# Docosanedioic acid

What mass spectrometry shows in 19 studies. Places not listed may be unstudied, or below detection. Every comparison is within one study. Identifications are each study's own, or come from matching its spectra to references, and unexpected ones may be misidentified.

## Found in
• blood plasma (Homo sapiens) — 9 studies
• blood plasma (Mus musculus) — 2 studies
• blood serum (Mus musculus) — 2 studies
• cecal contents (Mus musculus) — 2 studies
• larva (Danio rerio) — 1 study
• fibroblasts (Homo sapiens) — 1 study
• feces (Mus musculus) — 1 study
• blood plasma (Mus musculus with Plasmodium chabaudi) — 1 study
• stomach contents (Mus musculus) — 1 study
• proximal small intestine contents (Mus musculus) — 1 study
• mid small intestine contents (Mus musculus) — 1 study
• distal small intestine contents (Mus musculus) — 1 study
• colon contents (Mus musculus) — 1 study
• rumen fluid (Ovis aries) — 1 study
• blood plasma (Rattus norvegicus) — 1 study

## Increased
• restraint stress (collected immediately) vs naive, in caecal contents of adult male colonized germ-free C57BL/6J mice: 1.7x (n=7)
• amoxicillin vs vehicle, in luminal contents of the colon of C57BL/6 mice: 2.1x (n=5)

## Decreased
• obesity without neuropathy vs lean controls, in blood plasma of obese adults vs blood plasma of lean adults without neuropathy: 1.6x (n=43)
• 4-day vegetarian diet vs habitual omnivorous diet, in blood plasma of healthy omnivorous adult women: 1.9x (n=35)